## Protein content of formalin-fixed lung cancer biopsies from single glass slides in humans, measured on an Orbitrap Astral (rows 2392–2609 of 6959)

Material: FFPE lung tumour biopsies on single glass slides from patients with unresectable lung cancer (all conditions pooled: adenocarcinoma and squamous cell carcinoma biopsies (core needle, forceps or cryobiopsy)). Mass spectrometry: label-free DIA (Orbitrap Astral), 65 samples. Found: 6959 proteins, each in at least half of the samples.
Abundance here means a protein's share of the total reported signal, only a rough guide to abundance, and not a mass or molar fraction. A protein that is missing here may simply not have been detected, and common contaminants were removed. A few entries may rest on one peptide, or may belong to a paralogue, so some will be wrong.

| rank | symbol | protein | abundance (ppm) | detected in |
| --- | --- | --- | --- | --- |
| 2392 | SERPIND1 | Heparin cofactor 2 | 56 | 64/65 |
| 2393 | ASH2L | Set1/Ash2 histone methyltransferase complex subunit ASH2 | 56 | 65/65 |
| 2394 | CRYBG1 | Beta/gamma crystallin domain-containing protein 1 | 56 | 63/65 |
| 2395 | CAB39 | Calcium-binding protein 39 | 56 | 64/65 |
| 2396 | HLA-C | HLA class I histocompatibility antigen, C alpha chain | 56 | 64/65 |
| 2397 | LAGE3 | EKC/KEOPS complex subunit LAGE3 | 56 | 60/65 |
| 2398 | EIF2B3 | Translation initiation factor eIF2B subunit gamma | 56 | 63/65 |
| 2399 | CBX1 | Chromobox protein homolog 1 | 56 | 63/65 |
| 2400 | NUP88 | Nuclear pore complex protein Nup88 | 56 | 62/65 |
| 2401 | RBM10 | RNA binding motif protein 10 | 56 | 62/65 |
| 2402 | MAP3K3 | Mitogen-activated protein kinase kinase kinase 3 | 56 | 51/65 |
| 2403 | TMEM30A | Cell cycle control protein 50A | 56 | 63/65 |
| 2404 | COMP | Cartilage oligomeric matrix protein | 56 | 52/65 |
| 2405 | IGLV1-47 | Immunoglobulin lambda variable 1-47 | 56 | 61/65 |
| 2406 | TMED3 | Transmembrane emp24 domain-containing protein 3 | 56 | 63/65 |
| 2407 | ASPN | Asporin | 56 | 58/65 |
| 2408 | SCCPDH | Saccharopine dehydrogenase-like oxidoreductase | 56 | 64/65 |
| 2409 | SLC33A1 | Acetyl-coenzyme A transporter 1 | 56 | 54/65 |
| 2410 | NAPG | Gamma-soluble NSF attachment protein | 56 | 64/65 |
| 2411 | MYO1G | Unconventional myosin-Ig | 56 | 62/65 |
| 2412 | RBBP9 | Serine hydrolase RBBP9 | 56 | 61/65 |
| 2413 | BNIP1 | Vesicle transport protein SEC20 | 55 | 64/65 |
| 2414 | ERI3 | ERI1 exoribonuclease 3 | 55 | 64/65 |
| 2415 | CCDC50 | Coiled-coil domain-containing protein 50 | 55 | 64/65 |
| 2416 | MAP2K1 | Dual specificity mitogen-activated protein kinase kinase 1 | 55 | 63/65 |
| 2417 | ATP2B1 | Plasma membrane calcium-transporting ATPase 1 | 55 | 63/65 |
| 2418 | ADD3 | Gamma-adducin | 55 | 65/65 |
| 2419 | ARFGAP3 | ADP-ribosylation factor GTPase-activating protein 3 | 55 | 63/65 |
| 2420 | AARS2 | Alanine--tRNA ligase, mitochondrial | 55 | 64/65 |
| 2421 | RAP1GDS1 | Rap1 GTPase-GDP dissociation stimulator 1 | 55 | 64/65 |
| 2422 | TOM1 | Target of Myb1 membrane trafficking protein | 55 | 65/65 |
| 2423 | TMBIM1 | Protein lifeguard 3 | 55 | 63/65 |
| 2424 | KIF2A | Kinesin-like protein KIF2A | 55 | 65/65 |
| 2425 | SORBS2 | Sorbin and SH3 domain-containing protein 2 | 55 | 64/65 |
| 2426 | MBP | Myelin basic protein | 55 | 62/65 |
| 2427 | KGD4 | Alpha-ketoglutarate dehydrogenase component 4 | 55 | 63/65 |
| 2428 | DTX3L | E3 ubiquitin-protein ligase DTX3L | 55 | 63/65 |
| 2429 | MRPS16 | Small ribosomal subunit protein bS16m | 55 | 63/65 |
| 2430 | TXNDC17 | Thioredoxin domain-containing protein 17 | 55 | 65/65 |
| 2431 | NEXN | Nexilin | 55 | 64/65 |
| 2432 | NUP133 | Nuclear pore complex protein Nup133 | 55 | 64/65 |
| 2433 | RPL39 | Large ribosomal subunit protein eL39 | 55 | 63/65 |
| 2434 | LMOD1 | Leiomodin-1 | 55 | 62/65 |
| 2435 | ERMP1 | Endoplasmic reticulum metallopeptidase 1 | 55 | 65/65 |
| 2436 | SPATS2L | SPATS2-like protein | 55 | 64/65 |
| 2437 | GPC1 | Glypican-1 | 55 | 60/65 |
| 2438 | MTHFD1L | Monofunctional C1-tetrahydrofolate synthase, mitochondrial | 55 | 63/65 |
| 2439 | CA3 | Carbonic anhydrase 3 | 55 | 60/65 |
| 2440 | STK4 | Serine/threonine-protein kinase 4 | 55 | 63/65 |
| 2441 | MRPL57 | Large ribosomal subunit protein mL63 | 54 | 58/65 |
| 2442 | EVL | Ena/VASP-like protein | 54 | 65/65 |
| 2443 | CSNK2A1 | Casein kinase II subunit alpha | 54 | 62/65 |
| 2444 | PRKAG1 | 5'-AMP-activated protein kinase subunit gamma-1 | 54 | 62/65 |
| 2445 | UBE2O | (E3-independent) E2 ubiquitin-conjugating enzyme | 54 | 65/65 |
| 2446 | H6PD | GDH/6PGL endoplasmic bifunctional protein | 54 | 65/65 |
| 2447 | NUTF2 | Nuclear transport factor 2 | 54 | 65/65 |
| 2448 | CDC73 | Parafibromin | 54 | 65/65 |
| 2449 | CKAP5 | Cytoskeleton-associated protein 5 | 54 | 64/65 |
| 2450 | CCDC88B | Coiled-coil domain-containing protein 88B | 54 | 63/65 |
| 2451 | TNXB | Tenascin-X | 54 | 59/65 |
| 2452 | MCU | Calcium uniporter protein, mitochondrial | 54 | 64/65 |
| 2453 | RAB25 | Ras-related protein Rab-25 | 54 | 63/65 |
| 2454 | CHST14 | Carbohydrate sulfotransferase 14 | 54 | 64/65 |
| 2455 | STAT5A | Signal transducer and activator of transcription 5A | 54 | 50/65 |
| 2456 | NUP155 | Nuclear pore complex protein Nup155 | 54 | 65/65 |
| 2457 | SLC27A4 | Long-chain fatty acid transport protein 4 | 54 | 63/65 |
| 2458 | PTGES2 | Prostaglandin E synthase 2 | 54 | 64/65 |
| 2459 | EPS15 | Epidermal growth factor receptor substrate 15 | 54 | 65/65 |
| 2460 | ADPGK | ADP-dependent glucokinase | 54 | 63/65 |
| 2461 | THSD4 | Thrombospondin type-1 domain-containing protein 4 | 54 | 53/65 |
| 2462 | IL4I1 | L-amino-acid oxidase | 54 | 62/65 |
| 2463 | UBXN4 | UBX domain-containing protein 4 | 54 | 62/65 |
| 2464 | ATXN10 | Ataxin-10 | 54 | 62/65 |
| 2465 | TBL2 | Transducin beta-like protein 2 | 54 | 63/65 |
| 2466 | AGL | Glycogen debranching enzyme | 54 | 65/65 |
| 2467 | PITHD1 | PITH domain-containing protein 1 | 54 | 64/65 |
| 2468 | SS18 | Protein SSXT | 54 | 62/65 |
| 2469 | SMAP2 | Stromal membrane-associated protein 2 | 54 | 65/65 |
| 2470 | MECR | Enoyl-[acyl-carrier-protein] reductase, mitochondrial | 54 | 65/65 |
| 2471 | SARS2 | Serine--tRNA ligase, mitochondrial | 54 | 62/65 |
| 2472 | NELFB | Negative elongation factor B | 54 | 64/65 |
| 2473 | EVI2B | Protein EVI2B | 54 | 63/65 |
| 2474 | VPS36 | Vacuolar protein-sorting-associated protein 36 | 54 | 63/65 |
| 2475 | CHORDC1 | Cysteine and histidine-rich domain-containing protein 1 | 54 | 61/65 |
| 2476 | TK2 | Thymidine kinase 2, mitochondrial | 54 | 64/65 |
| 2477 | SCYL1 | N-terminal kinase-like protein | 54 | 63/65 |
| 2478 | YLPM1 | YLP motif-containing protein 1 | 53 | 65/65 |
| 2479 | CCDC6 | Coiled-coil domain-containing protein 6 | 53 | 65/65 |
| 2480 | PRPF4 | U4/U6 small nuclear ribonucleoprotein Prp4 | 53 | 65/65 |
| 2481 | BIN1 | Myc box-dependent-interacting protein 1 | 53 | 61/65 |
| 2482 | DOCK2 | Dedicator of cytokinesis protein 2 | 53 | 63/65 |
| 2483 | CHERP | Calcium homeostasis endoplasmic reticulum protein | 53 | 63/65 |
| 2484 | USP39 | Ubiquitin carboxyl-terminal hydrolase 39 | 53 | 63/65 |
| 2485 | ADIRF | Adipogenesis regulatory factor | 53 | 58/65 |
| 2486 | LYPLA2 | Acyl-protein thioesterase 2 | 53 | 64/65 |
| 2487 | PAIP1 | Polyadenylate-binding protein-interacting protein 1 | 53 | 65/65 |
| 2488 | WDR12 | Ribosome biogenesis protein WDR12 | 53 | 63/65 |
| 2489 | SULT2B1 | Sulfotransferase 2B1 | 53 | 57/65 |
| 2490 | USP3 | Ubiquitin carboxyl-terminal hydrolase 3 | 53 | 65/65 |
| 2491 | GNL3 | Guanine nucleotide-binding protein-like 3 | 53 | 63/65 |
| 2492 | NCCRP1 | F-box only protein 50 | 53 | 62/65 |
| 2493 | RPIA | Ribose-5-phosphate isomerase | 53 | 60/65 |
| 2494 | IPO9 | Importin-9 | 53 | 64/65 |
| 2495 | PDE12 | 2',5'-phosphodiesterase 12 | 53 | 64/65 |
| 2496 | CCDC9 | Coiled-coil domain-containing protein 9 | 53 | 63/65 |
| 2497 | DRG1 | Developmentally-regulated GTP-binding protein 1 | 53 | 63/65 |
| 2498 | RAB8B | Ras-related protein Rab-8B | 52 | 65/65 |
| 2499 | PDGFA | Platelet-derived growth factor subunit A | 52 | 57/65 |
| 2500 | PPM1A | Protein phosphatase 1A | 52 | 65/65 |
| 2501 | AGO2 | Protein argonaute-2 | 52 | 65/65 |
| 2502 | SRM | Spermidine synthase | 52 | 64/65 |
| 2503 | SMU1 | WD40 repeat-containing protein SMU1 | 52 | 63/65 |
| 2504 | FCGR1A | High affinity immunoglobulin gamma Fc receptor I | 52 | 60/65 |
| 2505 | CETN2 | Centrin-2 | 52 | 59/65 |
| 2506 | BET1L | BET1-like protein | 52 | 63/65 |
| 2507 | FAM107B | Protein FAM107B | 52 | 63/65 |
| 2508 | NHERF2 | Na(+)/H(+) exchange regulatory cofactor NHE-RF2 | 52 | 64/65 |
| 2509 | RHOT1 | Mitochondrial Rho GTPase 1 | 52 | 65/65 |
| 2510 | UBA5 | Ubiquitin-like modifier-activating enzyme 5 | 52 | 64/65 |
| 2511 | ARHGAP18 | Rho GTPase-activating protein 18 | 52 | 64/65 |
| 2512 | TNFAIP2 | Tumor necrosis factor alpha-induced protein 2 | 52 | 64/65 |
| 2513 | HIBCH | 3-hydroxyisobutyryl-CoA hydrolase, mitochondrial | 52 | 64/65 |
| 2514 | PIR | Pirin | 52 | 61/65 |
| 2515 | LPCAT1 | Lysophosphatidylcholine acyltransferase 1 | 52 | 63/65 |
| 2516 | KIF7 | Kinesin-like protein KIF7 | 52 | 54/65 |
| 2517 | NOCT | Nocturnin | 52 | 57/65 |
| 2518 | C7orf50 | chromosome 7 open reading frame 50 | 52 | 62/65 |
| 2519 | DDX24 | ATP-dependent RNA helicase DDX24 | 52 | 63/65 |
| 2520 | SEC31B | Protein transport protein Sec31B | 52 | 56/65 |
| 2521 | MYO18A | myosin XVIIIA | 52 | 65/65 |
| 2522 | SURF4 | Surfeit locus protein 4 | 52 | 65/65 |
| 2523 | NUP160 | Nuclear pore complex protein Nup160 | 52 | 63/65 |
| 2524 | RAB23 | Ras-related protein Rab-23 | 52 | 65/65 |
| 2525 | CTBP1 | C-terminal-binding protein 1 | 52 | 65/65 |
| 2526 | SYK | Tyrosine-protein kinase SYK | 52 | 63/65 |
| 2527 | TP53I11 | Tumor protein p53-inducible protein 11 | 52 | 63/65 |
| 2528 | HRAS | GTPase HRas | 52 | 56/65 |
| 2529 | OS9 | Protein OS-9 | 52 | 63/65 |
| 2530 | RAB5IF | GEL complex subunit OPTI | 52 | 53/65 |
| 2531 | KANK2 | KN motif and ankyrin repeat domain-containing protein 2 | 52 | 64/65 |
| 2532 | PWP1 | Periodic tryptophan protein 1 homolog | 52 | 53/65 |
| 2533 | NFS1 | Cysteine desulfurase | 52 | 65/65 |
| 2534 | ZNF706 | Zinc finger protein 706 | 52 | 63/65 |
| 2535 | FDX1 | Adrenodoxin, mitochondrial | 51 | 61/65 |
| 2536 | CPPED1 | Serine/threonine-protein phosphatase CPPED1 | 51 | 65/65 |
| 2537 | EEA1 | Early endosome antigen 1 | 51 | 65/65 |
| 2538 | PALM2AKAP2 | PALM2-AKAP2 fusion protein | 51 | 64/65 |
| 2539 | OXA1L | Mitochondrial inner membrane protein OXA1L | 51 | 63/65 |
| 2540 | HUWE1 | E3 ubiquitin-protein ligase HUWE1 | 51 | 65/65 |
| 2541 | NDUFA6 | NADH dehydrogenase [ubiquinone] 1 alpha subcomplex subunit 6 | 51 | 63/65 |
| 2542 | RAVER1 | Ribonucleoprotein PTB-binding 1 | 51 | 64/65 |
| 2543 | MRPS7 | Small ribosomal subunit protein uS7m | 51 | 62/65 |
| 2544 | GYS1 | Glycogen [starch] synthase, muscle | 51 | 65/65 |
| 2545 | POLE3 | DNA polymerase epsilon subunit 3 | 51 | 62/65 |
| 2546 | SDC4 | Syndecan-4 | 51 | 61/65 |
| 2547 | PEPD | Xaa-Pro dipeptidase | 51 | 65/65 |
| 2548 | NEMF | Ribosome quality control complex subunit NEMF | 51 | 64/65 |
| 2549 | MTCH1 | Mitochondrial carrier homolog 1 | 51 | 64/65 |
| 2550 | PTK2B | Protein-tyrosine kinase 2-beta | 51 | 63/65 |
| 2551 | PIN1 | Peptidyl-prolyl cis-trans isomerase NIMA-interacting 1 | 51 | 65/65 |
| 2552 | CPNE8 | Copine-8 | 51 | 43/65 |
| 2553 | GBP6 | Guanylate-binding protein 6 | 51 | 50/65 |
| 2554 | ISLR | Immunoglobulin superfamily containing leucine-rich repeat protein | 51 | 58/65 |
| 2555 | SP100 | Nuclear autoantigen Sp-100 | 51 | 61/65 |
| 2556 | STX5 | Syntaxin-5 | 51 | 65/65 |
| 2557 | XPNPEP1 | Xaa-Pro aminopeptidase 1 | 51 | 65/65 |
| 2558 | PPIL1 | Peptidyl-prolyl cis-trans isomerase-like 1 | 51 | 64/65 |
| 2559 | FAHD1 | Oxaloacetate tautomerase FAHD1, mitochondrial | 51 | 65/65 |
| 2560 | MORF4L2 | Mortality factor 4-like protein 2 | 51 | 62/65 |
| 2561 | USP15 | Ubiquitin carboxyl-terminal hydrolase 15 | 51 | 65/65 |
| 2562 | PARP9 | Protein mono-ADP-ribosyltransferase PARP9 | 51 | 65/65 |
| 2563 | FAM114A2 | Protein FAM114A2 | 51 | 65/65 |
| 2564 | EPS8L2 | Epidermal growth factor receptor kinase substrate 8-like protein 2 | 51 | 62/65 |
| 2565 | POMGNT2 | Protein O-linked-mannose beta-1,4-N-acetylglucosaminyltransferase 2 | 51 | 64/65 |
| 2566 | CD5L | CD5 antigen-like | 51 | 63/65 |
| 2567 | MX2 | Interferon-induced GTP-binding protein Mx2 | 51 | 61/65 |
| 2568 | NCBP1 | Nuclear cap-binding protein subunit 1 | 50 | 65/65 |
| 2569 | TARS2 | Threonine--tRNA ligase, mitochondrial | 50 | 63/65 |
| 2570 | AGRN | Agrin | 50 | 63/65 |
| 2571 | CDKN2AIP | CDKN2A-interacting protein | 50 | 65/65 |
| 2572 | GTF2A1 | Transcription initiation factor IIA subunit 1 | 50 | 65/65 |
| 2573 | TMOD1 | Tropomodulin-1 | 50 | 58/65 |
| 2574 | MRPS24 | Small ribosomal subunit protein uS3m | 50 | 61/65 |
| 2575 | ATP6V1H | V-type proton ATPase subunit H | 50 | 65/65 |
| 2576 | TEX264 | Testis-expressed protein 264 | 50 | 63/65 |
| 2577 | APPL1 | DCC-interacting protein 13-alpha | 50 | 65/65 |
| 2578 | RABEP2 | Rab GTPase-binding effector protein 2 | 50 | 65/65 |
| 2579 | DDX51 | ATP-dependent RNA helicase DDX51 | 50 | 47/65 |
| 2580 | CEP131 | Centrosomal protein of 131 kDa | 50 | 59/65 |
| 2581 | GALM | Galactose mutarotase | 50 | 62/65 |
| 2582 | ASAP3 | Arf-GAP with SH3 domain, ANK repeat and PH domain-containing protein 3 | 50 | 49/65 |
| 2583 | UQCRH | Cytochrome b-c1 complex subunit 6, mitochondrial | 50 | 63/65 |
| 2584 | PLXNB2 | Plexin-B2 | 50 | 63/65 |
| 2585 | SCRN1 | Secernin-1 | 50 | 65/65 |
| 2586 | TMEM87A | Transmembrane protein 87A | 50 | 62/65 |
| 2587 | AGPS | Alkyldihydroxyacetonephosphate synthase, peroxisomal | 50 | 64/65 |
| 2588 | SYNPO2 | Synaptopodin-2 | 50 | 62/65 |
| 2589 | TUBB1 | Tubulin beta-1 chain | 50 | 55/65 |
| 2590 | ABHD16A | Phosphatidylserine lipase ABHD16A | 50 | 64/65 |
| 2591 | ASMTL | Probable bifunctional dTTP/UTP pyrophosphatase/methyltransferase protein | 50 | 62/65 |
| 2592 | CFAP20 | Cilia- and flagella-associated protein 20 | 50 | 64/65 |
| 2593 | NUP153 | Nuclear pore complex protein Nup153 | 50 | 64/65 |
| 2594 | PES1 | Pescadillo homolog | 50 | 63/65 |
| 2595 | GTF2F2 | General transcription factor IIF subunit 2 | 50 | 64/65 |
| 2596 | RBX1 | E3 ubiquitin-protein ligase RBX1 | 50 | 65/65 |
| 2597 | LRG1 | Leucine-rich alpha-2-glycoprotein | 50 | 64/65 |
| 2598 | CDH3 | Cadherin-3 | 50 | 55/65 |
| 2599 | PPIL4 | Peptidyl-prolyl cis-trans isomerase-like 4 | 50 | 65/65 |
| 2600 | SLC16A3 | Monocarboxylate transporter 4 | 49 | 61/65 |
| 2601 | DDX27 | Probable ATP-dependent RNA helicase DDX27 | 49 | 64/65 |
| 2602 | MOB2 | MOB kinase activator 2 | 49 | 65/65 |
| 2603 | BCAS2 | Pre-mRNA-splicing factor SPF27 | 49 | 63/65 |
| 2604 | BLOC1S2 | Biogenesis of lysosome-related organelles complex 1 subunit 2 | 49 | 65/65 |
| 2605 | APOBR | Apolipoprotein B receptor | 49 | 65/65 |
| 2606 | LPCAT3 | Lysophospholipid acyltransferase 5 | 49 | 64/65 |
| 2607 | EXOC3 | Exocyst complex component 3 | 49 | 65/65 |
| 2608 | SRCIN1 | SRC kinase signaling inhibitor 1 | 49 | 59/65 |
| 2609 | UQCR10 | Cytochrome b-c1 complex subunit 9 | 49 | 61/65 |